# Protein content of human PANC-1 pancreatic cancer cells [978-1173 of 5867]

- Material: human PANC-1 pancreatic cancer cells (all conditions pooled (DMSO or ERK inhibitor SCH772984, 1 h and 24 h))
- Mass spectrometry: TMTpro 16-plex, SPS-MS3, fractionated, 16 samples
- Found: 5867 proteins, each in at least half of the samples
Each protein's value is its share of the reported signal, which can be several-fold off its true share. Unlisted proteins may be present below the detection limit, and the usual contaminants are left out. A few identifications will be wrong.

- MOV10 – Helicase MOV-10 [Q9HCE1]  180 ppm
- PAK4 – Serine/threonine-protein kinase PAK 4 [O96013]  180 ppm
- TBL3 – Transducin beta-like protein 3 [Q12788]  180 ppm
- EFHD2 – EF-hand domain-containing protein D2 [Q96C19]  180 ppm
- TRMT10C – tRNA methyltransferase 10 homolog C [Q7L0Y3]  180 ppm
- HTATSF1 – 17S U2 SnRNP complex component HTATSF1 [O43719]  180 ppm
- CKB – Creatine kinase B-type [P12277]  180 ppm
- KRR1 – KRR1 small subunit processome component homolog [Q13601]  180 ppm
- MAT2A – S-adenosylmethionine synthase isoform type-2 [P31153]  180 ppm
- ALDH7A1 – Alpha-aminoadipic semialdehyde dehydrogenase [P49419]  170 ppm
- SUCLG1 – Succinate--CoA ligase [ADP/GDP-forming] subunit alpha, mitochondrial [P53597]  170 ppm
- HERC4 – Probable E3 ubiquitin-protein ligase HERC4 [Q5GLZ8]  170 ppm
- PTK2 – Focal adhesion kinase 1 [Q05397]  170 ppm
- AHSA1 – Activator of 90 kDa heat shock protein ATPase homolog 1 [O95433]  170 ppm
- POLR2B – DNA-directed RNA polymerase II subunit RPB2 [P30876]  170 ppm
- PICALM – Phosphatidylinositol-binding clathrin assembly protein [Q13492]  170 ppm
- NCAPH – Condensin complex subunit 2 [Q15003]  170 ppm
- RAP1GDS1 – Rap1 GTPase-GDP dissociation stimulator 1 [P52306]  170 ppm
- NFKB2 – Nuclear factor NF-kappa-B p100 subunit [Q00653]  170 ppm
- WDR43 – WD repeat-containing protein 43 [Q15061]  170 ppm
- MTHFD1L – Monofunctional C1-tetrahydrofolate synthase, mitochondrial [Q6UB35]  170 ppm
- DHX29 – ATP-dependent RNA helicase DHX29 [Q7Z478]  170 ppm
- ERAP1 – Endoplasmic reticulum aminopeptidase 1 [Q9NZ08]  170 ppm
- ITGA3 – Integrin alpha-3 [P26006]  170 ppm
- ANP32B – Acidic leucine-rich nuclear phosphoprotein 32 family member B [Q92688]  170 ppm
- RCC2 – Protein RCC2 [Q9P258]  170 ppm
- TAPBP – Tapasin [O15533]  170 ppm
- SYNM – Synemin [O15061]  170 ppm
- PLS1 – Plastin-1 [Q14651]  170 ppm
- SSBP1 – Single-stranded DNA-binding protein, mitochondrial [Q04837]  170 ppm
- SOD2 – Superoxide dismutase [Mn], mitochondrial [P04179]  170 ppm
- CSNK2B – Casein kinase II subunit beta [P67870]  170 ppm
- TOMM22 – Mitochondrial import receptor subunit TOM22 homolog [Q9NS69]  170 ppm
- ABR – Active breakpoint cluster region-related protein [Q12979]  170 ppm
- TPM1 – Tropomyosin alpha-1 chain [P09493]  170 ppm
- NIFK – MKI67 FHA domain-interacting nucleolar phosphoprotein [Q9BYG3]  170 ppm
- PDCD6 – Programmed cell death protein 6 [O75340]  170 ppm
- PTPN1 – Tyrosine-protein phosphatase non-receptor type 1 [P18031]  170 ppm
- AIP – AH receptor-interacting protein [O00170]  170 ppm
- GALNT2 – Polypeptide N-acetylgalactosaminyltransferase 2 [Q10471]  170 ppm
- CORO1B – Coronin-1B [Q9BR76]  170 ppm
- RBM14 – RNA-binding protein 14 [Q96PK6]  170 ppm
- TNPO3 – Transportin-3 [Q9Y5L0]  170 ppm
- OSBPL8 – Oxysterol-binding protein-related protein 8 [Q9BZF1]  170 ppm
- AAK1 – AP2-associated protein kinase 1 [Q2M2I8]  170 ppm
- FAT1 – Protocadherin Fat 1 [Q14517]  170 ppm
- RPL36 – Large ribosomal subunit protein eL36 [Q9Y3U8]  170 ppm
- MCMBP – Mini-chromosome maintenance complex-binding protein [Q9BTE3]  170 ppm
- ECI1 – Enoyl-CoA delta isomerase 1, mitochondrial [P42126]  170 ppm
- LRRC40 – Leucine-rich repeat-containing protein 40 [Q9H9A6]  170 ppm
- ECI2 – Enoyl-CoA delta isomerase 2 [O75521]  170 ppm
- SRRM1 – Serine/arginine repetitive matrix protein 1 [Q8IYB3]  170 ppm
- ARID1A – AT-rich interactive domain-containing protein 1A [O14497]  170 ppm
- ETFB – Electron transfer flavoprotein subunit beta [P38117]  170 ppm
- RABEP1 – Rab GTPase-binding effector protein 1 [Q15276]  170 ppm
- CRIP2 – Cysteine-rich protein 2 [P52943]  170 ppm
- HSD17B12 – Very-long-chain 3-oxoacyl-CoA reductase [Q53GQ0]  170 ppm
- SLTM – SAFB-like transcription modulator [Q9NWH9]  170 ppm
- MDC1 – Mediator of DNA damage checkpoint protein 1 [Q14676]  170 ppm
- HINT1 – Adenosine 5'-monophosphoramidase HINT1 [P49773]  170 ppm
- SQSTM1 – Sequestosome-1 [Q13501]  170 ppm
- SNRPD3 – Small nuclear ribonucleoprotein Sm D3 [P62318]  170 ppm
- IDH3G – Isocitrate dehydrogenase [NAD] subunit gamma, mitochondrial [P51553]  170 ppm
- ECHDC1 – Ethylmalonyl-CoA decarboxylase [Q9NTX5]  170 ppm
- KPNA2 – Importin subunit alpha-1 [P52292]  170 ppm
- TKFC – Triokinase/FMN cyclase [Q3LXA3]  170 ppm
- BMS1 – Ribosome biogenesis protein BMS1 homolog [Q14692]  160 ppm
- RPL29 – Large ribosomal subunit protein eL29 [P47914]  160 ppm
- ACTR1A – Alpha-centractin [P61163]  160 ppm
- AFDN – Afadin [P55196]  160 ppm
- CD109 – CD109 antigen [Q6YHK3]  160 ppm
- GRIPAP1 – GRIP1-associated protein 1 [Q4V328]  160 ppm
- GOPC – Golgi-associated PDZ and coiled-coil motif-containing protein [Q9HD26]  160 ppm
- EXOSC10 – Exosome complex component 10 [Q01780]  160 ppm
- NOL11 – Nucleolar protein 11 [Q9H8H0]  160 ppm
- ATP6V1A – V-type proton ATPase catalytic subunit A [P38606]  160 ppm
- NAPA – Alpha-soluble NSF attachment protein [P54920]  160 ppm
- SNU13 – NHP2-like protein 1 [P55769]  160 ppm
- PLOD1 – Procollagen-lysine,2-oxoglutarate 5-dioxygenase 1 [Q02809]  160 ppm
- HPCAL1/HPCA – Hippocalcin-like protein 1 [P37235]  160 ppm
- OTUB1 – Ubiquitin thioesterase OTUB1 [Q96FW1]  160 ppm
- ATG7 – Ubiquitin-like modifier-activating enzyme ATG7 [O95352]  160 ppm
- PGM2 – Phosphopentomutase [Q96G03]  160 ppm
- SKIC3 – Superkiller complex protein 3 [Q6PGP7]  160 ppm
- GSPT2 – Eukaryotic peptide chain release factor GTP-binding subunit ERF3B [Q8IYD1]  160 ppm
- PARP4 – Protein mono-ADP-ribosyltransferase PARP4 [Q9UKK3]  160 ppm
- PDE5A – cGMP-specific 3',5'-cyclic phosphodiesterase [O76074]  160 ppm
- COPE – Coatomer subunit epsilon [O14579]  160 ppm
- CLINT1 – Clathrin interactor 1 [Q14677]  160 ppm
- LSG1 – Large subunit GTPase 1 homolog [Q9H089]  160 ppm
- RECQL – ATP-dependent DNA helicase Q1 [P46063]  160 ppm
- OGA – Protein O-GlcNAcase [O60502]  160 ppm
- NUP155 – Nuclear pore complex protein Nup155 [O75694]  160 ppm
- TTC1 – Tetratricopeptide repeat protein 1 [Q99614]  160 ppm
- KPNA6 – Importin subunit alpha-7 [O60684]  160 ppm
- FNBP1L – Formin-binding protein 1-like [Q5T0N5]  160 ppm
- NKRF – NF-kappa-B-repressing factor [O15226]  160 ppm
- AIMP2 – Aminoacyl tRNA synthase complex-interacting multifunctional protein 2 [Q13155]  160 ppm
- RPL35A – Large ribosomal subunit protein eL33 [P18077]  160 ppm
- SARS1 – Serine--tRNA ligase, cytoplasmic [P49591]  160 ppm
- PSMD7 – 26S proteasome non-ATPase regulatory subunit 7 [P51665]  160 ppm
- CFL2 – Cofilin-2 [Q9Y281]  160 ppm
- KIF14 – Kinesin-like protein KIF14 [Q15058]  160 ppm
- DYNLL1 – Dynein light chain 1, cytoplasmic [P63167]  160 ppm
- BCLAF1 – Bcl-2-associated transcription factor 1 [Q9NYF8]  160 ppm
- STAU1 – Double-stranded RNA-binding protein Staufen homolog 1 [O95793]  160 ppm
- ANKHD1 – Ankyrin repeat and KH domain-containing protein 1 [Q8IWZ3]  160 ppm
- PAFAH1B1 – Platelet-activating factor acetylhydrolase IB subunit beta [P43034]  160 ppm
- LYAR – Cell growth-regulating nucleolar protein [Q9NX58]  160 ppm
- SEC16A – Protein transport protein Sec16A [O15027]  160 ppm
- MTOR – Serine/threonine-protein kinase mTOR [P42345]  160 ppm
- ERLIN1 – Erlin-1 [O75477]  160 ppm
- TACC2 – Transforming acidic coiled-coil-containing protein 2 [O95359]  160 ppm
- ROCK1 – Rho-associated protein kinase 1 [Q13464]  160 ppm
- ECE1 – Endothelin-converting enzyme 1 [P42892]  160 ppm
- PCYT1A – Choline-phosphate cytidylyltransferase A [P49585]  160 ppm
- TMED10 – Transmembrane emp24 domain-containing protein 10 [P49755]  160 ppm
- KIFBP – KIF-binding protein [Q96EK5]  160 ppm
- KIFC1 – Kinesin-like protein KIFC1 [Q9BW19]  160 ppm
- DDAH2 – Putative hydrolase DDAH2 [O95865]  160 ppm
- PDHX – Pyruvate dehydrogenase protein X component, mitochondrial [O00330]  160 ppm
- UQCRB – Cytochrome b-c1 complex subunit 7 [P14927]  160 ppm
- FADS2 – Acyl-CoA 6-desaturase [O95864]  160 ppm
- CNN3 – Calponin-3 [Q15417]  150 ppm
- RBM4 – RNA-binding protein 4 [Q9BWF3]  150 ppm
- KPNA4 – Importin subunit alpha-3 [O00629]  150 ppm
- SUB1 – Activated RNA polymerase II transcriptional coactivator p15 [P53999]  150 ppm
- ATP6V1E1 – V-type proton ATPase subunit E 1 [P36543]  150 ppm
- SH3PXD2B – SH3 and PX domain-containing protein 2B [A1X283]  150 ppm
- EVPL – Envoplakin [Q92817]  150 ppm
- GNG12 – Guanine nucleotide-binding protein G(I)/G(S)/G(O) subunit gamma-12 [Q9UBI6]  150 ppm
- AHCTF1 – Protein ELYS [Q8WYP5]  150 ppm
- DRG1 – Developmentally-regulated GTP-binding protein 1 [Q9Y295]  150 ppm
- TATDN1 – Deoxyribonuclease TATDN1 [Q6P1N9]  150 ppm
- SUPT6H – Transcription elongation factor SPT6 [Q7KZ85]  150 ppm
- P4HA1 – Prolyl 4-hydroxylase subunit alpha-1 [P13674]  150 ppm
- CPNE3 – Copine-3 [O75131]  150 ppm
- CAV1 – Caveolin-1 [Q03135]  150 ppm
- KHDRBS1 – KH domain-containing, RNA-binding, signal transduction-associated protein 1 [Q07666]  150 ppm
- RBM39 – RNA-binding protein 39 [Q14498]  150 ppm
- BPNT1 – 3'(2'),5'-bisphosphate nucleotidase 1 [O95861]  150 ppm
- CPNE1 – Copine-1 [Q99829]  150 ppm
- PEPD – Xaa-Pro dipeptidase [P12955]  150 ppm
- NOP14 – Nucleolar protein 14 [P78316]  150 ppm
- THOP1 – Thimet oligopeptidase [P52888]  150 ppm
- PACSIN2 – Protein kinase C and casein kinase substrate in neurons protein 2 [Q9UNF0]  150 ppm
- ZC3HAV1 – Zinc finger CCCH-type antiviral protein 1 [Q7Z2W4]  150 ppm
- G3BP2 – Ras GTPase-activating protein-binding protein 2 [Q9UN86]  150 ppm
- UQCRH/UQCRHL – Cytochrome b-c1 complex subunit 6, mitochondrial [P07919]  150 ppm
- ELOB – Elongin-B [Q15370]  150 ppm
- VPS29 – Vacuolar protein sorting-associated protein 29 [Q9UBQ0]  150 ppm
- SKIC2 – Superkiller complex protein 2 [Q15477]  150 ppm
- IDH3A – Isocitrate dehydrogenase [NAD] subunit alpha, mitochondrial [P50213]  150 ppm
- UFL1 – E3 UFM1-protein ligase 1 [O94874]  150 ppm
- UBE2O – (E3-independent) E2 ubiquitin-conjugating enzyme [Q9C0C9]  150 ppm
- ALDH9A1 – 4-trimethylaminobutyraldehyde dehydrogenase [P49189]  150 ppm
- ABLIM1 – Actin-binding LIM protein 1 [O14639]  150 ppm
- COPS4 – COP9 signalosome complex subunit 4 [Q9BT78]  150 ppm
- MCCC2 – Methylcrotonoyl-CoA carboxylase beta chain, mitochondrial [Q9HCC0]  150 ppm
- TCERG1 – Transcription elongation regulator 1 [O14776]  150 ppm
- UBFD1 – Ubiquitin domain-containing protein UBFD1 [O14562]  150 ppm
- MRPS27 – Small ribosomal subunit protein mS27 [Q92552]  150 ppm
- RBBP6 – E3 ubiquitin-protein ligase RBBP6 [Q7Z6E9]  150 ppm
- ELOC – Elongin-C [Q15369]  150 ppm
- PSPH – Phosphoserine phosphatase [P78330]  150 ppm
- ZMPSTE24 – CAAX prenyl protease 1 homolog [O75844]  150 ppm
- PPA2 – Inorganic pyrophosphatase 2, mitochondrial [Q9H2U2]  150 ppm
- MRPL39 – Large ribosomal subunit protein mL39 [Q9NYK5]  150 ppm
- SRI – Sorcin [P30626]  150 ppm
- NSF – Vesicle-fusing ATPase [P46459]  150 ppm
- PCNP – PEST proteolytic signal-containing nuclear protein [Q8WW12]  150 ppm
- GET3 – ATPase GET3 [O43681]  150 ppm
- UQCRC1 – Cytochrome b-c1 complex subunit 1, mitochondrial [P31930]  150 ppm
- EDC4 – Enhancer of mRNA-decapping protein 4 [Q6P2E9]  150 ppm
- PSMB2 – Proteasome subunit beta type-2 [P49721]  150 ppm
- RBM28 – RNA-binding protein 28 [Q9NW13]  150 ppm
- TXNDC12 – Thioredoxin domain-containing protein 12 [O95881]  150 ppm
- MRPS22 – Small ribosomal subunit protein mS22 [P82650]  150 ppm
- SMARCC1 – SWI/SNF complex subunit SMARCC1 [Q92922]  150 ppm
- CSTF3 – Cleavage stimulation factor subunit 3 [Q12996]  150 ppm
- HMGB2 – High mobility group protein B2 [P26583]  150 ppm
- CSK – Tyrosine-protein kinase CSK [P41240]  150 ppm
- TCEA1 – Transcription elongation factor A protein 1 [P23193]  150 ppm
- PFDN2 – Prefoldin subunit 2 [Q9UHV9]  150 ppm
- PARN – Poly(A)-specific ribonuclease PARN [O95453]  150 ppm
- SNX6 – Sorting nexin-6 [Q9UNH7]  150 ppm
- HMGN1 – Non-histone chromosomal protein HMG-14 [P05114]  150 ppm
- GSR – Glutathione reductase, mitochondrial [P00390]  150 ppm
- SRSF2 – Serine/arginine-rich splicing factor 2 [Q01130]  150 ppm
- DHX30 – ATP-dependent RNA helicase DHX30 [Q7L2E3]  150 ppm
- PPP1R12A – Protein phosphatase 1 regulatory subunit 12A [O14974]  150 ppm
- EMC1 – ER membrane protein complex subunit 1 [Q8N766]  150 ppm
- ACADSB – Short/branched chain specific acyl-CoA dehydrogenase, mitochondrial [P45954]  150 ppm
- NDUFB6 – NADH dehydrogenase [ubiquinone] 1 beta subcomplex subunit 6 [O95139]  150 ppm
- GNL3 – Guanine nucleotide-binding protein-like 3 [Q9BVP2]  150 ppm
- DYNC1LI2 – Cytoplasmic dynein 1 light intermediate chain 2 [O43237]  140 ppm